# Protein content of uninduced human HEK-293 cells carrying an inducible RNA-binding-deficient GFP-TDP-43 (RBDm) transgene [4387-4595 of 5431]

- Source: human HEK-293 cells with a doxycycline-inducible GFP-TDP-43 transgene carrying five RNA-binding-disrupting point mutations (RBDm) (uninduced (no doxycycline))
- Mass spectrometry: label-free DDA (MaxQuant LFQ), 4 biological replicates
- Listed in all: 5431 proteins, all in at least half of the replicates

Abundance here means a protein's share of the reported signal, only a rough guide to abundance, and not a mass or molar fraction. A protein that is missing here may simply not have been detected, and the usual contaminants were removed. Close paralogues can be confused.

Translation factor GUF1, mitochondrial (GUF1): 7.6 ppm; DNA (cytosine-5)-methyltransferase 3A (DNMT3A): 7.6 ppm; SH3 domain-containing kinase-binding protein 1 (SH3KBP1): 7.6 ppm; Mitochondrial import inner membrane translocase subunit Tim21 (TIMM21): 7.6 ppm; Leukocyte receptor cluster member 8 (LENG8): 7.6 ppm; Ankyrin repeat and SAM domain-containing protein 1A (ANKS1A): 7.6 ppm; Zinc finger MIZ domain-containing protein 2 (ZMIZ2/ZMIZ1): 7.6 ppm; tRNA (cytosine(72)-C(5))-methyltransferase NSUN6 (NSUN6): 7.6 ppm; High mobility group nucleosome-binding domain-containing protein 3 (HMGN3): 7.6 ppm; Arylsulfatase B (ARSB): 7.6 ppm; Vacuolar protein sorting-associated protein 26B (VPS26B): 7.5 ppm; Rab GTPase-binding effector protein 2 (RABEP2): 7.5 ppm; N(6)-adenosine-methyltransferase non-catalytic subunit METTL14 (METTL14): 7.5 ppm.
Inositol 1,4,5-trisphosphate-gated calcium channel ITPR2 (ITPR2): 7.5 ppm; RNA-binding motif protein, X-linked 2 (RBMX2): 7.5 ppm; Acyl-coenzyme A thioesterase THEM4 (THEM4): 7.5 ppm; Serine/threonine-protein kinase ULK3 (ULK3): 7.5 ppm; D-2-hydroxyglutarate dehydrogenase, mitochondrial (D2HGDH): 7.5 ppm; sn-1-specific diacylglycerol lipase ABHD11 (ABHD11): 7.5 ppm; General transcription factor IIH subunit 1 (GTF2H1): 7.5 ppm; Tyrosine-protein phosphatase non-receptor type 2 (PTPN2): 7.5 ppm; Neuronal cell adhesion molecule (NRCAM): 7.5 ppm; Ras-responsive element-binding protein 1 (RREB1): 7.5 ppm; EPM2A-interacting protein 1 (EPM2AIP1): 7.5 ppm; CDK-activating kinase assembly factor MAT1 (MNAT1): 7.5 ppm, seen in 3 of 4; E3 ubiquitin-protein ligase Midline-1 (MID1): 7.5 ppm, seen in 3 of 4.
WD repeat-containing protein 89 (WDR89): 7.5 ppm; Integrator complex subunit 5 (INTS5): 7.5 ppm; Non-structural maintenance of chromosomes element 4 homolog A (NSMCE4A): 7.5 ppm, seen in 3 of 4; Gem-associated protein 8 (GEMIN8): 7.4 ppm, seen in 3 of 4; Transcription initiation factor TFIID subunit 7 (TAF7): 7.4 ppm; Dedicator of cytokinesis protein 4 (DOCK4): 7.4 ppm; Protein ENL (MLLT1): 7.4 ppm, seen in 3 of 4; Enoyl-[acyl-carrier-protein] reductase, mitochondrial (MECR): 7.4 ppm; REST corepressor 3 (RCOR3): 7.4 ppm; Tetratricopeptide repeat protein 28 (TTC28): 7.4 ppm, seen in 3 of 4; Protein CASC3 (CASC3): 7.4 ppm; tRNA-splicing endonuclease subunit Sen34 (TSEN34): 7.4 ppm; Coiled-coil domain-containing protein 8 (CCDC8): 7.4 ppm.
Constitutive coactivator of peroxisome proliferator-activated receptor gamma (FAM120B): 7.4 ppm; Volume-regulated anion channel subunit LRRC8A (LRRC8A): 7.4 ppm; Neurogenic locus notch homolog protein 2 (NOTCH2): 7.3 ppm; B-cell CLL/lymphoma 7 protein family member A (BCL7A): 7.3 ppm; Protein numb homolog (NUMB): 7.3 ppm; Ubiquitin-conjugating enzyme E2 J1 (UBE2J1): 7.3 ppm; Large ribosomal subunit protein uL22m (MRPL22): 7.3 ppm; Nucleolar protein 9 (NOP9): 7.3 ppm; ORM1-like protein 3 (ORMDL3): 7.3 ppm; Rapamycin-insensitive companion of mTOR (RICTOR): 7.3 ppm; Myocardin-related transcription factor A (MRTFA): 7.2 ppm; Ferroptosis suppressor protein 1 (AIFM2): 7.2 ppm; Ribosome quality control complex subunit TCF25 (TCF25): 7.2 ppm.
Syntaxin-16 (STX16): 7.2 ppm; Huntingtin (HTT): 7.2 ppm; RNA/RNP complex-1-interacting phosphatase (DUSP11): 7.2 ppm; Kinesin-like protein KIF1B (KIF1B): 7.2 ppm, seen in 2 of 4; Collectin-12 (COLEC12): 7.2 ppm; BEN domain-containing protein 3 (BEND3): 7.2 ppm; Pleckstrin homology domain-containing family A member 5 (PLEKHA5): 7.2 ppm; Protein DPCD (DPCD): 7.2 ppm; YEATS domain-containing protein 2 (YEATS2): 7.1 ppm; Centrosomal protein of 76 kDa (CEP76): 7.1 ppm, seen in 3 of 4; Nuclear receptor subfamily 2 group C member 2 (NR2C2): 7.1 ppm; E3 ubiquitin-protein ligase LRSAM1 (LRSAM1): 7.1 ppm; Centrosomal protein of 41 kDa (CEP41): 7.1 ppm.
Vesicle transport protein USE1 (USE1): 7.1 ppm, seen in 3 of 4; Stimulator of interferon genes protein (STING1): 7.1 ppm; Tumor necrosis factor receptor superfamily member 6 (FAS): 7.1 ppm; Chromodomain-helicase-DNA-binding protein 2 (CHD2): 7.1 ppm; A-kinase anchor protein 17A (AKAP17A): 7.1 ppm; Ethanolamine-phosphate cytidylyltransferase (PCYT2): 7.1 ppm; CBY1-interacting BAR domain-containing protein 1 (CIBAR1): 7.1 ppm; Vacuolar protein-sorting-associated protein 36 (VPS36): 7.1 ppm, seen in 3 of 4; Aminoacylase-1 (ACY1): 7.1 ppm; Suppressor APC domain-containing protein 2 (SAPCD2): 7.1 ppm; Ubiquitin-associated domain-containing protein 1 (UBAC1): 7.1 ppm, seen in 3 of 4; Nuclear factor 1 A-type (NFIA): 7 ppm; Sodium-coupled neutral amino acid symporter 1 (SLC38A1): 7 ppm.
Four and a half LIM domains protein 3 (FHL3): 7 ppm; Homeobox protein PKNOX1 (PKNOX1): 7 ppm; Nucleoside diphosphate kinase homolog 7 (NME7): 7 ppm; Iron-sulfur cluster assembly 2 homolog, mitochondrial (ISCA2): 7 ppm; Trafficking protein particle complex subunit 5 (TRAPPC5): 7 ppm, seen in 3 of 4; Maternal embryonic leucine zipper kinase (MELK): 7 ppm, seen in 3 of 4; Junctional adhesion molecule A (F11R): 7 ppm, seen in 3 of 4; Adenosine deaminase (ADA): 7 ppm; Transcription factor E2F4 (E2F4): 7 ppm, seen in 3 of 4; UBX domain-containing protein 6 (UBXN6): 7 ppm; Transcriptional adapter 3 (TADA3): 7 ppm; SH2 domain-containing protein 4A (SH2D4A): 7 ppm; Mediator of RNA polymerase II transcription subunit 16 (MED16): 7 ppm.
Integral membrane protein 2C (ITM2C): 7 ppm, seen in 3 of 4; Protein OS-9 (OS9): 7 ppm; Refilin-B (RFLNB): 7 ppm, seen in 3 of 4; Protein arginine methyltransferase NDUFAF7, mitochondrial (NDUFAF7): 7 ppm; Fas apoptotic inhibitory molecule 1 (FAIM): 7 ppm; Tyrosyl-DNA phosphodiesterase 2 (TDP2): 6.9 ppm; Up-regulator of cell proliferation (URGCP): 6.9 ppm; Vezatin (VEZT): 6.9 ppm; Conserved oligomeric Golgi complex subunit 6 (COG6): 6.9 ppm; Phosphorylase b kinase regulatory subunit alpha, liver isoform (PHKA2): 6.9 ppm; MOB-like protein phocein (MOB4): 6.9 ppm, seen in 2 of 4; Suppressor of IKBKE 1 (SIKE1): 6.9 ppm; Ras-related protein Rab-33B (RAB33B): 6.9 ppm.
Protein MIS12 homolog (MIS12): 6.9 ppm, seen in 3 of 4; NAD(P)H oxidoreductase RTN4IP1, mitochondrial (RTN4IP1): 6.9 ppm, seen in 3 of 4; RNA-binding protein Nova-2 (NOVA2/NOVA1): 6.9 ppm; Chromodomain-helicase-DNA-binding protein 3 (CHD3): 6.9 ppm; WD repeat-containing protein 76 (WDR76): 6.9 ppm; Death domain-associated protein 6 (DAXX): 6.9 ppm; 40-kDa huntingtin-associated protein (F8A1): 6.9 ppm; Ras-related GTP-binding protein C (RRAGC/RRAGD): 6.9 ppm; Rho guanine nucleotide exchange factor 26 (ARHGEF26): 6.9 ppm, seen in 3 of 4; Protein adenylyltransferase SelO, mitochondrial (SELENOO): 6.9 ppm; Abnormal spindle-like microcephaly-associated protein (ASPM): 6.9 ppm; Synaptojanin-1 (SYNJ1): 6.9 ppm; Squalene monooxygenase (SQLE): 6.8 ppm.
Tetratricopeptide repeat protein 7B (TTC7B): 6.8 ppm; Haloacid dehalogenase-like hydrolase domain-containing protein 2 (HDHD2): 6.8 ppm; E3 ubiquitin-protein ligase HECTD3 (HECTD3): 6.8 ppm; E3 ubiquitin-protein ligase MYCBP2 (MYCBP2): 6.8 ppm; Aprataxin (APTX): 6.8 ppm; Cell division cycle-associated 7-like protein (CDCA7L): 6.8 ppm, seen in 3 of 4; Protein angel homolog 2 (ANGEL2): 6.8 ppm, seen in 3 of 4; Deoxycytidylate deaminase (DCTD): 6.8 ppm; H/ACA ribonucleoprotein complex subunit 3 (NOP10): 6.8 ppm; TELO2-interacting protein 1 homolog (TTI1): 6.8 ppm; Zinc finger protein 512B (ZNF512B): 6.8 ppm; Transcription factor Sp3 (SP3): 6.8 ppm, seen in 3 of 4; Lethal(3)malignant brain tumor-like protein 3 (L3MBTL3): 6.8 ppm.
40S small subunit processome assembly factor 1 (FSAF1): 6.8 ppm; Vacuolar protein sorting-associated protein 18 homolog (VPS18): 6.8 ppm; Dysbindin (DTNBP1): 6.8 ppm; UAP56-interacting factor (FYTTD1): 6.8 ppm; GTPase HRas (HRAS): 6.8 ppm; Nuclear distribution protein nudE homolog 1 (NDE1): 6.8 ppm; Nucleoredoxin (NXN): 6.8 ppm, seen in 3 of 4; AP-4 complex subunit epsilon-1 (AP4E1): 6.7 ppm, seen in 3 of 4; Dehydrogenase/reductase SDR family member 11 (DHRS11): 6.7 ppm; Thioredoxin-related transmembrane protein 4 (TMX4): 6.7 ppm, seen in 3 of 4; Alpha-N-acetylglucosaminidase (NAGLU): 6.7 ppm; Serine/threonine-protein kinase greatwall (MASTL): 6.7 ppm; Copine-8 (CPNE8): 6.7 ppm.
Membrane-associated tyrosine- and threonine-specific cdc2-inhibitory kinase (PKMYT1): 6.7 ppm, seen in 3 of 4; IQ calmodulin-binding motif-containing protein 1 (IQCB1): 6.7 ppm; Protein transport protein Sec61 subunit gamma (SEC61G): 6.7 ppm; Golgi to ER traffic protein 4 homolog (GET4): 6.7 ppm, seen in 2 of 4; Serine/threonine-protein kinase 3 (STK3): 6.7 ppm; N-sulphoglucosamine sulphohydrolase (SGSH): 6.7 ppm, seen in 3 of 4; Dihydropteridine reductase (QDPR): 6.7 ppm; Integrator complex subunit 6 (INTS6): 6.7 ppm; Protein cereblon (CRBN): 6.7 ppm; 2-oxoadipate dehydrogenase complex component E1 (DHTKD1): 6.6 ppm, seen in 2 of 4; Zinc finger ZZ-type and EF-hand domain-containing protein 1 (ZZEF1): 6.6 ppm; Mitochondrial ribosome-associated GTPase 1 (MTG1): 6.6 ppm; Calcineurin B homologous protein 1 (CHP1): 6.6 ppm.
Dual specificity tyrosine-phosphorylation-regulated kinase 1A (DYRK1A): 6.6 ppm; Transcription elongation factor A protein-like 4 (TCEAL4): 6.6 ppm, seen in 3 of 4; Caspase-6 (CASP6): 6.6 ppm; Insulin receptor substrate 2 (IRS2): 6.6 ppm; Adenosylhomocysteinase 3 (AHCYL2): 6.6 ppm; Uncharacterized protein KIAA0930 (KIAA0930): 6.6 ppm, seen in 3 of 4; Nuclear receptor 2C2-associated protein (NR2C2AP): 6.6 ppm; Golgin subfamily A member 1 (GOLGA1): 6.6 ppm, seen in 2 of 4; Caskin-2 (CASKIN2): 6.6 ppm; Transcription initiation factor TFIID subunit 2 (TAF2): 6.5 ppm; Protein phosphatase EYA3 (EYA3): 6.5 ppm; F-box only protein 4 (FBXO4): 6.5 ppm; Calmodulin-regulated spectrin-associated protein 3 (CAMSAP3): 6.5 ppm.
Formin-like protein 2 (FMNL2): 6.5 ppm; Zinc finger protein 507 (ZNF507): 6.5 ppm; Ubiquitin-conjugating enzyme E2 A (UBE2A): 6.5 ppm; Serine/threonine-protein phosphatase 2B catalytic subunit beta isoform (PPP3CB): 6.5 ppm; Coiled-coil domain-containing protein 9 (CCDC9): 6.5 ppm; E3 ubiquitin-protein ligase RNF31 (RNF31): 6.4 ppm; Zinc finger protein-like 1 (ZFPL1): 6.4 ppm; RILP-like protein 1 (RILPL1): 6.4 ppm; Uridine-cytidine kinase-like 1 (UCKL1): 6.4 ppm; Rab11 family-interacting protein 2 (RAB11FIP2): 6.4 ppm; ADP-ribosylation factor-like protein 2-binding protein (ARL2BP): 6.4 ppm; Transcription factor Jun (JUN): 6.4 ppm, seen in 2 of 4; Kelch repeat and BTB domain-containing protein 7 (KBTBD7): 6.4 ppm.
Dual specificity protein kinase CLK1 (CLK1/CLK4): 6.4 ppm, seen in 2 of 4; Transcriptional activator GLI3 (GLI3): 6.4 ppm; Bcl2-associated agonist of cell death (BAD): 6.4 ppm; Four and a half LIM domains protein 2 (FHL2): 6.4 ppm; FERM, ARHGEF and pleckstrin domain-containing protein 2 (FARP2): 6.4 ppm, seen in 3 of 4; E3 ubiquitin-protein ligase TRIM9 (TRIM9): 6.4 ppm; E3 ubiquitin-protein ligase ZFP91 (ZFP91): 6.4 ppm; Dystrophin (DMD): 6.4 ppm; Neuron-specific calcium-binding protein hippocalcin (HPCA/HPCAL1/NCALD): 6.4 ppm; Mitochondrial fission factor (MFF): 6.3 ppm, seen in 3 of 4; Polycomb group RING finger protein 6 (PCGF6): 6.3 ppm; Phosphoprotein associated with glycosphingolipid-enriched microdomains 1 (PAG1): 6.3 ppm; Fidgetin-like protein 1 (FIGNL1): 6.3 ppm.
Pre-B-cell leukemia transcription factor 1 (PBX1): 6.3 ppm; Transcription initiation factor TFIID subunit 8 (TAF8): 6.3 ppm, seen in 3 of 4; Prenylated Rab acceptor protein 1 (RABAC1): 6.3 ppm, seen in 2 of 4; ATP-dependent (S)-NAD(P)H-hydrate dehydratase (NAXD): 6.3 ppm; Nucleolar protein 12 (NOL12): 6.3 ppm, seen in 2 of 4; Spastin (SPAST): 6.3 ppm; Centriole and centriolar satellite protein OFD1 (OFD1): 6.3 ppm; Palmitoyltransferase ZDHHC13 (ZDHHC13): 6.3 ppm, seen in 3 of 4; SOSS complex subunit B1 (NABP2): 6.3 ppm, seen in 3 of 4; Cell death regulator Aven (AVEN): 6.3 ppm; Nonsense-mediated mRNA decay factor SMG5 (SMG5): 6.3 ppm; Tyrosine-protein kinase JAK1 (JAK1): 6.3 ppm; WD repeat-containing protein 13 (WDR13): 6.3 ppm.
Cordon-bleu protein-like 1 (COBLL1): 6.3 ppm.